drr-2 RRM domain-containing protein, Caenorhabditis elegans

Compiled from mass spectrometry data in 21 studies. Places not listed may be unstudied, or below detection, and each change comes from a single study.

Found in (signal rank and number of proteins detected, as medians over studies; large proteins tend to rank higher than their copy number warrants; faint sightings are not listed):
  young adult [rank 860 of 4900 (3 studies, 590 to 1500)]
  whole body [rank 1200 of 5100 (5 studies, 720 to 2200)]
  whole animal [rank 1400 of 5000 (3 studies, 1100 to 1500)]
  whole organism [rank 1300 of 4100 (6 studies, 1000 to 2400)]
  dauer larva [rank 1500 of 3100 (1 study)]
  larva [rank 1600 of 3300 (1 study)]
  intestine [rank 1300 of 2100 (1 study)]
  gonad [rank 1600 of 2500 (1 study)]

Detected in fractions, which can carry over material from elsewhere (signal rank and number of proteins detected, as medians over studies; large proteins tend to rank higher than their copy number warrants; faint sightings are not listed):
  whole-animal lysate, soluble fraction [rank 1000 of 4000 (1 study)]

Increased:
  single whole adult Caenorhabditis elegans worms | adult day 10 vs adult day 1 | 1.9-fold (n=10)
  single whole adult Caenorhabditis elegans worms | adult day 10 vs adult day 5 | 1.9-fold (n=10)
  insoluble fraction of lysate from non-synchronized hsp-17 deletion Caenorhabditis elegans heated at 37 °C | added Sip1 vs no added chaperone | 2.5-fold (n=4)

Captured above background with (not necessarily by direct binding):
  oligo(dT) pull-downs from young adult wild-type Caenorhabditis elegans worms | UV-crosslinked vs non-crosslinked oligo(dT) capture, wild type | 55-fold (n=2)
  oligo(dT) pull-downs from young adult vhl-1(ok161) mutant Caenorhabditis elegans worms | UV-crosslinked vs non-crosslinked oligo(dT) capture, vhl-1(ok161) mutant | 22-fold (n=2)

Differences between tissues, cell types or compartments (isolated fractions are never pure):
  Caenorhabditis elegans | gonad vs intestine, single-worm tissue | 1.9-fold lower (n=6)
  Caenorhabditis elegans | gonad vs intestine | 4.5-fold higher (n=3)